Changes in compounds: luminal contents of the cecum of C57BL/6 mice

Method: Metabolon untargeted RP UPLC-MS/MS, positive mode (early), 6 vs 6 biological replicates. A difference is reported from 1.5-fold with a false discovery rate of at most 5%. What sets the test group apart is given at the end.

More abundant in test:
- Pro-Hyp-Pro | 220×, 6/6 agree
- Creatinine | 140×, 6/6 agree
- N,N,N-Trimethyl-alanylproline betaine | 63×, 6/6 agree
- Urea | 60×, 6/6 agree
- N2,N2-Dimethylguanosine | 48×, 5/6 agree
- N-Acetylglucosaminylasparagine | 47×, 6/6 agree
- N,N-Dimethyl-Pro-Pro | 46×, 6/6 agree
- N-Acetylproline | 30×, 6/6 agree
- Hercynine (tentative) | 30×, 5/6 agree
- N1,N10-Dicoumaroylspermidine | 29×, 6/6 agree
- 3-Methylcytidine | 17×, 6/6 agree
- Galactosylhydroxylysine | 15×, 6/6 agree
- Nicotianamine | 14×, 6/6 agree
- N1-Methyl-2-pyridone-5-carboxamide | 12×, 5/6 agree
- gamma-Glutamylglycine | 12×, 5/6 agree
- N-Acetylneuraminic acid | 11×, 6/6 agree
- CAR 6:0 | 11×, 6/6 agree
- Leucylhydroxyproline (tentative) | 11×, 6/6 agree
- 1-Methylinosine | 10×, 5/6 agree
- 1-Methyladenosine | 10×, 6/6 agree
- Cystine | 10×, 6/6 agree
- gamma-Glutamylthreonine | 10×, 5/6 agree
- Nicotinamide N-oxide | 9.9×, 5/6 agree
- Deoxymugineic acid | 8.4×, 6/6 agree
- Prolylglycine | 8.2×, 6/6 agree
- Betonicine | 8×, 6/6 agree
- 1-Methylnicotinamide | 7.9×, 5/6 agree
- Feruloylputrescine | 7.6×, 5/6 agree
- CAR 5:0 | 6.8×, 6/6 agree
- 1-Ribosylimidazoleacetic acid (tentative) | 6.7×, 6/6 agree
- CAR 6:0;DC | 6.1×, 6/6 agree
- Trigonelline | 5.9×, 5/6 agree
- 4-Guanidinobutanoic acid | 5.7×, 6/6 agree
- N1-Methyl-4-pyridone-3-carboxamide | 5.7×, 5/6 agree
- Prolylproline | 5.7×, 6/6 agree
- Ascorbic acid | 5×, 6/6 agree
- Cyclo(His-Pro) | 5×, 6/6 agree
- gamma-Glutamyl-epsilon-lysine | 5×, 5/6 agree
- gamma-Glutamylserine | 4.9×, 5/6 agree
- gamma-Glutamylglutamine | 4.8×, 5/6 agree
- Asp-Asp | 4.7×, 5/6 agree
- 3-Ureidopropionic acid | 4.2×, 6/6 agree
- Stachydrine | 4.1×, 6/6 agree
- Biotin | 4.1×, 6/6 agree
- Fructosyllysine | 4×, 5/6 agree
- Argininic acid (tentative) | 3.9×, 6/6 agree
- Uric acid | 3.8×, 6/6 agree
- N-Acetylglucosamine or N-Acetylgalactosamine | 3.8×, 5/6 agree
- gamma-Glutamylhistidine | 3.8×, 5/6 agree
- Oxindolylalanine | 3.7×, 5/6 agree
- 3-Aminoisobutyric acid | 3.6×, 6/6 agree
- N-Acetylagmatine | 3.6×, 6/6 agree
- Diacetylchitobiose | 3.6×, 5/6 agree
- N6-Carboxymethyllysine | 3.5×, 6/6 agree
- gamma-Glutamylisoleucine (tentative) | 3.5×, 5/6 agree
- Nicotinamide | 3.4×, 6/6 agree
- Dihydrobiopterin | 3.4×, 5/6 agree
- Cystathionine | 3.3×, 5/6 agree
- Prolylalanine | 3.1×, 6/6 agree
- trans-4-Hydroxyproline | 3×, 5/6 agree
- 2-Oxoarginine (tentative) | 3×, 6/6 agree
- 7-Methylguanine | 2.9×, 5/6 agree
- Cysteinesulfinic acid | 2.9×, 5/6 agree
- Cysteinylglycine disulfide (tentative) | 2.9×, 6/6 agree
- 2'-O-Methylcytidine | 2.8×, 6/6 agree
- gamma-Glutamylalanine | 2.8×, 5/6 agree
- Adenine | 2.7×, 5/6 agree
- 6-Hydroxydaidzein | 2.6×, 5/6 agree
- Guanidoacetic acid | 2.5×, 6/6 agree
- Glycerophosphoinositol (tentative) | 2.5×, 5/6 agree
- N-Acetylserine | 2.5×, 5/6 agree
- Proline | 2.4×, 6/6 agree
- Butyrylputrescine or Isobutyrylputrescine | 2.4×, 6/6 agree
- Homostachydrine (tentative) | 2.4×, 6/6 agree
- Glycine | 2.3×, 6/6 agree
- Choline | 2.3×, 5/6 agree
- N6,N6,N6-Trimethyllysine | 2.3×, 6/6 agree
- Trimethylamine N-oxide | 2.3×, 6/6 agree
- Argininosuccinic acid | 2.3×, 5/6 agree
- N-Monomethylarginine | 2.2×, 5/6 agree
- Methylphosphate | 2.2×, 6/6 agree
- Cysteinylglycine | 2.1×, 5/6 agree
- Creatine | 2.1×, 6/6 agree
- Threonine | 2×, 5/6 agree
- Carnitine | 2×, 6/6 agree
- 5-Hydroxylysine | 1.9×, 5/6 agree
- Cysteine | 1.9×, 6/6 agree
- N-Acetylarginine | 1.9×, 5/6 agree
- Succinylcarnitine | 1.9×, 6/6 agree
- N-Acetylputrescine | 1.8×, 6/6 agree
- 3-Amino-2-piperidone | 1.5×, 6/6 agree

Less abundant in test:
- 2,8-Quinolinediol | 290×, 6/6 agree
- 5-Aminovaleric acid | 35×, 6/6 agree
- Valylleucine | 33×, 6/6 agree
- Alanylleucine | 31×, 6/6 agree
- Alanyllysine | 23×, 6/6 agree
- Valylglutamine | 23×, 6/6 agree
- Leucylglutamine (tentative) | 21×, 6/6 agree
- 2-Hydroxyquinoline | 19×, 5/6 agree
- Dipicolinic acid | 18×, 6/6 agree
- N-Acetylglutamic acid | 18×, 6/6 agree
- Leucylalanine | 17×, 6/6 agree
- Pantetheine | 15×, 6/6 agree
- Deoxycarnitine | 14×, 6/6 agree
- Leucylglycine | 14×, 6/6 agree
- Ala-Leu-Ala | 13×, 6/6 agree
- N-Methylalanine | 13×, 6/6 agree
- Riboflavin | 13×, 5/6 agree
- 2'-CMP or 3'-CMP | 13×, 5/6 agree
- Pyridoxal | 12×, 5/6 agree
- Taurine | 9.9×, 6/6 agree
- Nicotinic acid | 9.8×, 6/6 agree
- Guanine | 9.3×, 5/6 agree
- Hydroxymethylpyrimidine | 9.1×, 6/6 agree
- 2-Hydroxyglutaric acid | 9×, 6/6 agree
- Lys-Leu | 9×, 6/6 agree
- CMP | 8.3×, 6/6 agree
- N-Acetylhistamine | 8.3×, 6/6 agree
- Glycerol 3-phosphate | 8×, 6/6 agree
- Alanylproline | 8×, 6/6 agree
- Pipecolic acid | 7.8×, 5/6 agree
- Phe-Ala | 7.6×, 6/6 agree
- Glutaminylleucine | 7.5×, 6/6 agree
- Uracil | 6.9×, 5/6 agree
- Alanylhistidine | 6.8×, 6/6 agree
- Dimethylglycine | 6.8×, 6/6 agree
- Phe-Gly | 6.7×, 6/6 agree
- Pyridoxamine | 6.4×, 6/6 agree
- dAMP | 6.3×, 6/6 agree
- Glycylleucine | 6.3×, 6/6 agree
- dCMP | 6×, 6/6 agree
- Pantothenic acid | 5.9×, 6/6 agree
- Lysylalanine | 5.9×, 6/6 agree
- Cytosine | 5.8×, 6/6 agree
- Cytidine | 5.8×, 5/6 agree
- Deoxycytidine | 5.8×, 5/6 agree
- N-Methylproline | 5.7×, 6/6 agree
- GMP | 5.7×, 5/6 agree
- Ergothioneine | 5.4×, 6/6 agree
- UMP | 5.2×, 5/6 agree
- Threonylphenylalanine | 5.2×, 6/6 agree
- alpha-Glutamylglutamic acid | 5×, 6/6 agree
- Inosine | 4.9×, 5/6 agree
- 3-Hydroxyisovalerylcarnitine | 4.7×, 6/6 agree
- Glycylisoleucine | 4.5×, 6/6 agree
- NAD+ | 4.4×, 6/6 agree
- Histidylalanine | 4.2×, 6/6 agree
- Nicotinic acid riboside | 4×, 5/6 agree
- Tyrosine methyl ester | 4×, 6/6 agree
- Glycylvaline | 3.4×, 6/6 agree
- Methionine | 3.2×, 6/6 agree
- cis-Urocanic acid | 3.1×, 5/6 agree
- Serotonin | 3.1×, 6/6 agree
- 1-Methyl-5-imidazoleacetic acid | 2.9×, 5/6 agree
- Nicotinamide riboside | 2.9×, 6/6 agree
- N-Acetylcadaverine | 2.8×, 6/6 agree
- Picolinic acid | 2.7×, 6/6 agree
- Glycerophosphoethanolamine | 2.6×, 6/6 agree
- Tryptophylglycine | 2.6×, 6/6 agree
- Tyrosine | 2.5×, 6/6 agree
- Citrulline | 2.4×, 6/6 agree
- Tyramine | 2.4×, 6/6 agree
- Hypotaurine | 2.3×, 5/6 agree
- N-Acetylasparagine | 2.2×, 6/6 agree
- Methionine sulfone | 2.2×, 6/6 agree
- Ectoine | 2.2×, 5/6 agree
- Methionine sulfoxide | 2×, 6/6 agree
- N-Methyl-GABA | 2×, 6/6 agree
- Phenylalanine | 2×, 6/6 agree
- Glutamic acid | 1.9×, 6/6 agree
- Urocanic acid | 1.9×, 5/6 agree
- N1-Acetylspermidine | 1.8×, 6/6 agree
- N-Acetylcysteine | 1.8×, 6/6 agree
- 1-Methyl-4-imidazoleacetic acid | 1.8×, 6/6 agree
- Leucine | 1.7×, 6/6 agree
- 1-Pyrroline-5-carboxylic acid | 1.7×, 6/6 agree
- Diaminopimelic acid | 1.6×, 6/6 agree
- Lysine | 1.6×, 6/6 agree

The comparison: amoxicillin vs vehicle. Mice were given amoxicillin or vehicle in drinking water for 24 h and cecal contents were collected for untargeted reversed-phase LC-MS/MS in positive ion mode. The cecum is the main fermentation chamber of the mouse gut, so its chemistry depends heavily on the resident microbiota that amoxicillin depletes.

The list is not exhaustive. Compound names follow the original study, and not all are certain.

Diet- and host-derived compounds such as the collagen peptide Pro-Hyp-Pro, creatinine and N-acetylglucosaminylasparagine accumulate, while bacterial products such as 2,8-quinolinediol, 5-aminovaleric acid and the spore component dipicolinic acid drop steeply. Many small dipeptides also fall. With fermentation suppressed, treated cecal contents come to resemble less-processed upstream contents, and treated and control mice were in separate cages.